**UPF0489 protein C5orf22 homolog (Q8BGC1), Mus musculus**

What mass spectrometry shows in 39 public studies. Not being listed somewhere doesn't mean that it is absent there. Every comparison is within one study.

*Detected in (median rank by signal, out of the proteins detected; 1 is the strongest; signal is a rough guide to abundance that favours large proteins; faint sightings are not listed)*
oocytes; rank 2000 of 3600 (2 studies, 1700 to 2300)
full-grown oocytes; rank 2000 of 3400 (1 study)
MII oocytes; rank 2100 of 3800 (2 studies, 1400 to 2900)
cytotoxic T cells; rank 3500 of 6600 (1 study)
spermatocytes; rank 3800 of 7000 (1 study)
round spermatids; rank 4000 of 7000 (1 study)
spinal cord stem cell cultures; rank 4200 of 7700 (1 study)
embryonic stem cells; rank 4300 of 7700 (2 studies, 3900 to 4600)
BV-2 cells; rank 4500 of 8100 (1 study)
spermatogonia; rank 4500 of 7300 (1 study)
B16-F10 cells; rank 4600 of 7400 (1 study)
embryonic fibroblasts; rank 4900 of 8400 (2 studies, 4400 to 5300)
microglia; rank 4500 of 7000 (1 study)
neuroblastoma tumor; rank 4900 of 8200 (2 studies, 4100 to 5700)
cerebral cortex; rank 4400 of 6800 (1 study)
CD8+ T cells; rank 4500 of 6900 (5 studies, 3100 to 5500)
embryo head; rank 4700 of 7400 (1 study)
Th2 cells; rank 4600 of 7200 (1 study)
jejunum; rank 4800 of 7600 (2 studies, 3700 to 5900)
testis; rank 5100 of 8600 (3 studies, 3700 to 5800)
hippocampus; rank 4500 of 6600 (1 study)
B cells; rank 5100 of 7500 (1 study)
blood progenitor cells; rank 5400 of 8300 (1 study)
brain; rank 7300 of 11000 (1 study)

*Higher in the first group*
activated vs naive — primary B cells from mouse lymph nodes — 1.6x (n=3)
24 h 2D culture of primary hepatocytes vs whole liver — primary hepatocytes isolated from liver of adult male C57BL/6NTac mice and 2D-cultured vs liver of adult male C57BL/6NTac mice — 3.3x (n=8)

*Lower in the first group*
8-cell embryo vs 4-cell embryo — mouse oocytes and preimplantation embryos — 2.3x (n=3)
anti-CD40 (40 h) vs naive — B cells purified from lymph nodes of adult C57BL/6 mice — 1.9x (n=3)
blastocyst vs full-grown oocyte — blastocysts from C57BL/6J female x PWK/PhJ male mice, cultured in vitro from 8-cell embryos vs full-grown oocytes of C57BL/6J female mice — quantified only in Full-grown oocyte (n=2)
Usp30 knockout vs wild type, IL-2 maintained — in vitro activated cytotoxic T lymphocytes from mouse, maintained in IL-2 — 2.7x (n=4)
postnatal day 15 vs day 10 — oocytes isolated from mouse ovaries — 2.2x (n=6)
Maea conditional knockout (Vav1-Cre) vs wild type — sorted blood reticulocytes of mice — 2.3x (n=2)
early diplotene vs late pachytene spermatocytes — sorted male germ cells from mouse testis — 1.6x (n=3)
4 weeks vs 1 week of age — spleen of C57BL/6J mice — 1.9x (n=10)